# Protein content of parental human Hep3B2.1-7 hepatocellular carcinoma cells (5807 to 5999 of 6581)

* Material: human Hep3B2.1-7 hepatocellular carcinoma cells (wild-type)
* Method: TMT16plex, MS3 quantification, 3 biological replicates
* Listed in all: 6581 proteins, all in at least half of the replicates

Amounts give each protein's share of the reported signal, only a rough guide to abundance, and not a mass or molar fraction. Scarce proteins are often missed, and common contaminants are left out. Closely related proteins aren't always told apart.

| rank | gene | protein | share (ppm) | seen in |
| --- | --- | --- | --- | --- |
| 5807 | SETX | Probable helicase senataxin | 6 | 3/3 |
| 5808 | ATXN3 | Ataxin-3 | 6 | 3/3 |
| 5809 | ZRSR2 | U2 small nuclear ribonucleoprotein auxiliary factor 35 kDa subunit-related protein 2 | 6 | 3/3 |
| 5810 | RNF149 | E3 ubiquitin-protein ligase RNF149 | 6 | 3/3 |
| 5811 | COL4A2 | Collagen alpha-2(IV) chain | 6 | 3/3 |
| 5812 | PWWP3A | PWWP domain-containing DNA repair factor 3A | 6 | 3/3 |
| 5813 | ABCC5 | ATP-binding cassette sub-family C member 5 | 6 | 3/3 |
| 5814 | SIPA1L1 | Signal-induced proliferation-associated 1-like protein 1 | 5.9 | 3/3 |
| 5815 | CLCN3 | H(+)/Cl(-) exchange transporter 3 | 5.9 | 3/3 |
| 5816 | CCDC186 | Coiled-coil domain-containing protein 186 | 5.9 | 3/3 |
| 5817 | NKIRAS2 | NF-kappa-B inhibitor-interacting Ras-like protein 2 | 5.9 | 3/3 |
| 5818 | HAUS8 | HAUS augmin-like complex subunit 8 | 5.9 | 3/3 |
| 5819 | SBF2 | Myotubularin-related protein 13 | 5.9 | 3/3 |
| 5820 | STK11 | Serine/threonine-protein kinase STK11 | 5.8 | 3/3 |
| 5821 | DDX43 | Probable ATP-dependent RNA helicase DDX43 | 5.8 | 3/3 |
| 5822 | PEF1 | Peflin | 5.8 | 3/3 |
| 5823 | PRAF2 | PRA1 family protein 2 | 5.8 | 3/3 |
| 5824 | ZBTB10 | Zinc finger and BTB domain-containing protein 10 | 5.8 | 3/3 |
| 5825 | COMMD7 | COMM domain-containing protein 7 | 5.8 | 3/3 |
| 5826 | SERPINI1 | Neuroserpin | 5.8 | 3/3 |
| 5827 | TBC1D12 | TBC1 domain family member 12 | 5.8 | 3/3 |
| 5828 | YIF1B | Protein YIF1B | 5.8 | 3/3 |
| 5829 | PDCD2 | Programmed cell death protein 2 | 5.8 | 3/3 |
| 5830 | C2orf76 | UPF0538 protein C2orf76 | 5.8 | 3/3 |
| 5831 | DOCK6 | Dedicator of cytokinesis protein 6 | 5.8 | 3/3 |
| 5832 | BCL7C | B-cell CLL/lymphoma 7 protein family member C | 5.8 | 3/3 |
| 5833 | ANKRD50 | Ankyrin repeat domain-containing protein 50 | 5.7 | 3/3 |
| 5834 | ARHGEF10 | Rho guanine nucleotide exchange factor 10 | 5.7 | 3/3 |
| 5835 | SESTD1 | SEC14 domain and spectrin repeat-containing protein 1 | 5.7 | 3/3 |
| 5836 | TMEM38B | Trimeric intracellular cation channel type B | 5.7 | 3/3 |
| 5837 | SUPT7L | STAGA complex 65 subunit gamma | 5.7 | 3/3 |
| 5838 | GZF1 | GDNF-inducible zinc finger protein 1 | 5.7 | 3/3 |
| 5839 | H2BC26 | Histone H2B type 3-B | 5.7 | 3/3 |
| 5840 | RTN4RL2 | Reticulon-4 receptor-like 2 | 5.7 | 3/3 |
| 5841 | YIPF3 | Protein YIPF3 | 5.7 | 3/3 |
| 5842 | ARNT | Aryl hydrocarbon receptor nuclear translocator | 5.7 | 3/3 |
| 5843 | CCNDBP1 | Cyclin-D1-binding protein 1 | 5.7 | 3/3 |
| 5844 | AGO1 | Protein argonaute-1 | 5.7 | 3/3 |
| 5845 | RPP14 | Ribonuclease P protein subunit p14 | 5.6 | 3/3 |
| 5846 | INPP5F | Phosphatidylinositide phosphatase SAC2 | 5.6 | 3/3 |
| 5847 | FBXO3 | F-box only protein 3 | 5.6 | 3/3 |
| 5848 | MTUS1 | Microtubule-associated tumor suppressor 1 | 5.6 | 3/3 |
| 5849 | HPS5 | BLOC-2 complex member HPS5 | 5.6 | 3/3 |
| 5850 | TWSG1 | Twisted gastrulation protein homolog 1 | 5.6 | 3/3 |
| 5851 | ZNF593 | Zinc finger protein 593 | 5.6 | 3/3 |
| 5852 | IFT27 | Intraflagellar transport protein 27 homolog | 5.5 | 3/3 |
| 5853 | CTNNBIP1 | Beta-catenin-interacting protein 1 | 5.5 | 3/3 |
| 5854 | CTU2 | Cytoplasmic tRNA 2-thiolation protein 2 | 5.5 | 3/3 |
| 5855 | OSGEPL1 | tRNA N6-adenosine threonylcarbamoyltransferase, mitochondrial | 5.5 | 3/3 |
| 5856 | BRMS1L | Breast cancer metastasis-suppressor 1-like protein | 5.5 | 3/3 |
| 5857 | JPH2 | Junctophilin-2 | 5.5 | 3/3 |
| 5858 | MYO5B | Unconventional myosin-Vb | 5.5 | 3/3 |
| 5859 | TEPSIN | AP-4 complex accessory subunit Tepsin | 5.5 | 3/3 |
| 5860 | PEX13 | Peroxisomal membrane protein PEX13 | 5.5 | 3/3 |
| 5861 | ATP2B2 | Plasma membrane calcium-transporting ATPase 2 | 5.5 | 3/3 |
| 5862 | RAB11A | Ras-related protein Rab-11A | 5.5 | 2/3 |
| 5863 | SYNGR1 | Synaptogyrin-1 | 5.5 | 3/3 |
| 5864 | SCRN3 | Secernin-3 | 5.4 | 3/3 |
| 5865 | SERINC3 | Serine incorporator 3 | 5.4 | 3/3 |
| 5866 | NDUFAF6 | NADH dehydrogenase (ubiquinone) complex I, assembly factor 6 | 5.4 | 3/3 |
| 5867 | FOXO3 | Forkhead box protein O3 | 5.4 | 3/3 |
| 5868 | ZNF592 | Zinc finger protein 592 | 5.4 | 3/3 |
| 5869 | APBB1 | Amyloid beta precursor protein binding family B member 1 | 5.4 | 3/3 |
| 5870 | REEP4 | Receptor expression-enhancing protein 4 | 5.4 | 3/3 |
| 5871 | ZFYVE27 | Protrudin | 5.4 | 3/3 |
| 5872 | MASTL | Serine/threonine-protein kinase greatwall | 5.4 | 3/3 |
| 5873 | LNX1 | E3 ubiquitin-protein ligase LNX | 5.4 | 3/3 |
| 5874 | OMA1 | Metalloendopeptidase OMA1, mitochondrial | 5.4 | 3/3 |
| 5875 | ETNK1 | Ethanolamine kinase 1 | 5.4 | 3/3 |
| 5876 | RNF126 | E3 ubiquitin-protein ligase RNF126 | 5.4 | 3/3 |
| 5877 | TSPAN14 | Tetraspanin-14 | 5.4 | 3/3 |
| 5878 | RSAD1 | Radical S-adenosyl methionine domain-containing protein 1, mitochondrial | 5.4 | 3/3 |
| 5879 | SLC35D2 | Nucleotide sugar transporter SLC35D2 | 5.4 | 3/3 |
| 5880 | AZGP1 | Zinc-alpha-2-glycoprotein | 5.4 | 3/3 |
| 5881 | CCNYL1 | Cyclin-Y-like protein 1 | 5.3 | 3/3 |
| 5882 | ZSCAN25 | Zinc finger and SCAN domain-containing protein 25 | 5.3 | 3/3 |
| 5883 | MLXIP | MLX-interacting protein | 5.3 | 3/3 |
| 5884 | CEBPB | CCAAT/enhancer-binding protein beta | 5.3 | 3/3 |
| 5885 | ZNF706 | Zinc finger protein 706 | 5.3 | 3/3 |
| 5886 | KAT2A | Histone acetyltransferase KAT2A | 5.3 | 3/3 |
| 5887 | PDCD7 | Programmed cell death protein 7 | 5.3 | 3/3 |
| 5888 | CHPF2 | Chondroitin sulfate glucuronyltransferase | 5.3 | 3/3 |
| 5889 | SIRT3 | NAD-dependent protein deacetylase sirtuin-3, mitochondrial | 5.3 | 3/3 |
| 5890 | SHFL | Shiftless antiviral inhibitor of ribosomal frameshifting protein | 5.3 | 3/3 |
| 5891 | LAMB2 | Laminin subunit beta-2 | 5.3 | 3/3 |
| 5892 | FCHSD1 | F-BAR and double SH3 domains protein 1 | 5.3 | 3/3 |
| 5893 | ARHGEF11 | Rho guanine nucleotide exchange factor 11 | 5.3 | 3/3 |
| 5894 | MTRF1L | Peptide chain release factor 1-like, mitochondrial | 5.3 | 3/3 |
| 5895 | ZNF121 | Zinc finger protein 121 | 5.3 | 3/3 |
| 5896 | UBTD2 | Ubiquitin domain-containing protein 2 | 5.2 | 3/3 |
| 5897 | ANKRD52 | Serine/threonine-protein phosphatase 6 regulatory ankyrin repeat subunit C | 5.2 | 3/3 |
| 5898 | NOMO1 | BOS complex subunit NOMO1 | 5.2 | 3/3 |
| 5899 | NSUN6 | tRNA (cytosine(72)-C(5))-methyltransferase NSUN6 | 5.2 | 3/3 |
| 5900 | IPO13 | Importin-13 | 5.2 | 3/3 |
| 5901 | NCOA7 | Nuclear receptor coactivator 7 | 5.2 | 3/3 |
| 5902 | DDX19B | ATP-dependent RNA helicase DDX19B | 5.2 | 3/3 |
| 5903 | ZBTB43 | Zinc finger and BTB domain-containing protein 43 | 5.2 | 3/3 |
| 5904 | NUMBL | Numb-like protein | 5.2 | 3/3 |
| 5905 | PDK3 | [Pyruvate dehydrogenase (acetyl-transferring)] kinase isozyme 3, mitochondrial | 5.2 | 3/3 |
| 5906 | ATAT1 | Alpha-tubulin N-acetyltransferase 1 | 5.2 | 3/3 |
| 5907 | NRIP1 | Nuclear receptor-interacting protein 1 | 5.2 | 3/3 |
| 5908 | KATNA1 | Katanin p60 ATPase-containing subunit A1 | 5.2 | 3/3 |
| 5909 | MAPKAP1 | Target of rapamycin complex 2 subunit MAPKAP1 | 5.2 | 3/3 |
| 5910 | TIMM21 | Mitochondrial import inner membrane translocase subunit Tim21 | 5.2 | 3/3 |
| 5911 | FAM171A1 | Protein FAM171A1 | 5.2 | 3/3 |
| 5912 | PLPP3 | Phospholipid phosphatase 3 | 5.2 | 3/3 |
| 5913 | SELENOO | Protein adenylyltransferase SelO, mitochondrial | 5.1 | 3/3 |
| 5914 | SAV1 | Protein salvador homolog 1 | 5.1 | 3/3 |
| 5915 | CCDC85B | Coiled-coil domain-containing protein 85B | 5.1 | 3/3 |
| 5916 | EPHA1 | Ephrin type-A receptor 1 | 5.1 | 3/3 |
| 5917 | APOBEC3B | DNA dC->dU-editing enzyme APOBEC-3B | 5.1 | 3/3 |
| 5918 | NFIL3 | Nuclear factor interleukin-3-regulated protein | 5.1 | 3/3 |
| 5919 | GDF15 | Growth/differentiation factor 15 | 5.1 | 3/3 |
| 5920 | UBXN2B | UBX domain-containing protein 2B | 5.1 | 3/3 |
| 5921 | FCGRT | IgG receptor FcRn large subunit p51 | 5.1 | 3/3 |
| 5922 | TMEM115 | Transmembrane protein 115 | 5.1 | 3/3 |
| 5923 | PROSER2 | Proline and serine-rich protein 2 | 5.1 | 3/3 |
| 5924 | ALAS1 | 5-aminolevulinate synthase, non-specific, mitochondrial | 5.1 | 3/3 |
| 5925 | TNRC18 | Trinucleotide repeat-containing gene 18 protein | 5 | 3/3 |
| 5926 | USP40 | Ubiquitin carboxyl-terminal hydrolase 40 | 5 | 3/3 |
| 5927 | BAP1 | Ubiquitin carboxyl-terminal hydrolase BAP1 | 5 | 3/3 |
| 5928 | SLC9A7 | Sodium/hydrogen exchanger 7 | 5 | 3/3 |
| 5929 | ADAM15 | Disintegrin and metalloproteinase domain-containing protein 15 | 5 | 3/3 |
| 5930 | IFT140 | Intraflagellar transport protein 140 homolog | 5 | 3/3 |
| 5931 | ZNF561 | Zinc finger protein 561 | 5 | 3/3 |
| 5932 | GDE1 | Glycerophosphodiester phosphodiesterase 1 | 5 | 3/3 |
| 5933 | CORO2A | Coronin-2A | 5 | 3/3 |
| 5934 | NAA30 | N-alpha-acetyltransferase 30 | 4.9 | 3/3 |
| 5935 | LIN54 | Protein lin-54 homolog | 4.9 | 3/3 |
| 5936 | LGMN | Legumain | 4.9 | 3/3 |
| 5937 | RNF115 | E3 ubiquitin-protein ligase RNF115 | 4.9 | 3/3 |
| 5938 | TP53I11 | Tumor protein p53-inducible protein 11 | 4.9 | 3/3 |
| 5939 | LAGE3 | EKC/KEOPS complex subunit LAGE3 | 4.9 | 3/3 |
| 5940 | FLYWCH1 | FLYWCH-type zinc finger-containing protein 1 | 4.9 | 3/3 |
| 5941 | SALL2 | Sal-like protein 2 | 4.9 | 3/3 |
| 5942 | TRAF7 | E3 ubiquitin-protein ligase TRAF7 | 4.9 | 3/3 |
| 5943 | CDK19 | Cyclin-dependent kinase 19 | 4.9 | 3/3 |
| 5944 | NEURL4 | Neuralized-like protein 4 | 4.9 | 3/3 |
| 5945 | CAMK1D | Calcium/calmodulin-dependent protein kinase type 1D | 4.9 | 3/3 |
| 5946 | AMBRA1 | Activating molecule in BECN1-regulated autophagy protein 1 | 4.9 | 3/3 |
| 5947 | UBTD1 | Ubiquitin domain-containing protein 1 | 4.9 | 3/3 |
| 5948 | CWC25 | Pre-mRNA-splicing factor CWC25 homolog | 4.8 | 3/3 |
| 5949 | SYTL4 | Synaptotagmin-like protein 4 | 4.8 | 3/3 |
| 5950 | TM7SF2 | Delta(14)-sterol reductase TM7SF2 | 4.8 | 3/3 |
| 5951 | IFT22 | Intraflagellar transport protein 22 homolog | 4.8 | 3/3 |
| 5952 | RRM2B | Ribonucleoside-diphosphate reductase subunit M2 B | 4.8 | 3/3 |
| 5953 | SHARPIN | Sharpin | 4.8 | 3/3 |
| 5954 | TCEAL9 | Transcription elongation factor A protein-like 9 | 4.8 | 3/3 |
| 5955 | RERE | Arginine-glutamic acid dipeptide repeats protein | 4.8 | 3/3 |
| 5956 | TMEM65 | Transmembrane protein 65 | 4.8 | 3/3 |
| 5957 | EDIL3 | EGF-like repeat and discoidin I-like domain-containing protein 3 | 4.8 | 3/3 |
| 5958 | NDOR1 | NADPH-dependent diflavin oxidoreductase 1 | 4.8 | 3/3 |
| 5959 | ZFHX4 | Zinc finger homeobox protein 4 | 4.8 | 3/3 |
| 5960 | L1CAM | Neural cell adhesion molecule L1 | 4.8 | 3/3 |
| 5961 | CKAP2L | Cytoskeleton-associated protein 2-like | 4.7 | 3/3 |
| 5962 | ESPN | Espin | 4.7 | 3/3 |
| 5963 | HSF1 | Heat shock factor protein 1 | 4.7 | 3/3 |
| 5964 | ARG2 | Arginase-2, mitochondrial | 4.7 | 3/3 |
| 5965 | MAPK8 | Mitogen-activated protein kinase 8 | 4.7 | 3/3 |
| 5966 | WLS | Protein wntless homolog | 4.7 | 3/3 |
| 5967 | SYNJ1 | Synaptojanin-1 | 4.7 | 3/3 |
| 5968 | MSMO1 | Methylsterol monooxygenase 1 | 4.7 | 3/3 |
| 5969 | UNC93B1 | Protein unc-93 homolog B1 | 4.6 | 3/3 |
| 5970 | SNCG | Gamma-synuclein | 4.6 | 3/3 |
| 5971 | CIAO3 | Cytosolic iron-sulfur assembly component 3 | 4.6 | 3/3 |
| 5972 | MBTD1 | MBT domain-containing protein 1 | 4.6 | 3/3 |
| 5973 | TLE5 | TLE family member 5 | 4.6 | 3/3 |
| 5974 | RMI1 | RecQ-mediated genome instability protein 1 | 4.6 | 3/3 |
| 5975 | NR2C2AP | Nuclear receptor 2C2-associated protein | 4.6 | 3/3 |
| 5976 | CYTH1 | Cytohesin-1 | 4.6 | 3/3 |
| 5977 | YAF2 | YY1-associated factor 2 | 4.6 | 3/3 |
| 5978 | TRAPPC2B | Trafficking protein particle complex subunit 2B | 4.6 | 3/3 |
| 5979 | TOP3B | DNA topoisomerase 3-beta-1 | 4.6 | 3/3 |
| 5980 | SFR1 | Swi5-dependent recombination DNA repair protein 1 homolog | 4.6 | 3/3 |
| 5981 | HIRA | Protein HIRA | 4.6 | 3/3 |
| 5982 | EPB41L4B | Band 4.1-like protein 4B | 4.5 | 3/3 |
| 5983 | DPY19L4 | Probable C-mannosyltransferase DPY19L4 | 4.5 | 3/3 |
| 5984 | ZSCAN21 | Zinc finger and SCAN domain-containing protein 21 | 4.5 | 3/3 |
| 5985 | FADS3 | Fatty acid desaturase 3 | 4.5 | 3/3 |
| 5986 | CHAC2 | Glutathione-specific gamma-glutamylcyclotransferase 2 | 4.5 | 3/3 |
| 5987 | WDR73 | Integrator complex assembly factor WDR73 | 4.5 | 3/3 |
| 5988 | ASAP2 | Arf-GAP with SH3 domain, ANK repeat and PH domain-containing protein 2 | 4.5 | 3/3 |
| 5989 | DAP | Death-associated protein 1 | 4.5 | 3/3 |
| 5990 | KLHL9 | Kelch-like protein 9 | 4.5 | 3/3 |
| 5991 | FBXO5 | F-box only protein 5 | 4.5 | 3/3 |
| 5992 | ERI3 | ERI1 exoribonuclease 3 | 4.5 | 3/3 |
| 5993 | CSNK1D | Casein kinase I isoform delta | 4.5 | 3/3 |
| 5994 | FHIP1B | FHF complex subunit HOOK-interacting protein 1B | 4.5 | 3/3 |
| 5995 | TUBB8 | Tubulin beta-8 chain | 4.5 | 3/3 |
| 5996 | AMOTL2 | Angiomotin-like protein 2 | 4.5 | 3/3 |
| 5997 | CPTP | Ceramide-1-phosphate transfer protein | 4.5 | 3/3 |
| 5998 | NUDT19 | Acyl-coenzyme A diphosphatase NUDT19 | 4.5 | 3/3 |
| 5999 | CTDNEP1 | CTD nuclear envelope phosphatase 1 | 4.5 | 3/3 |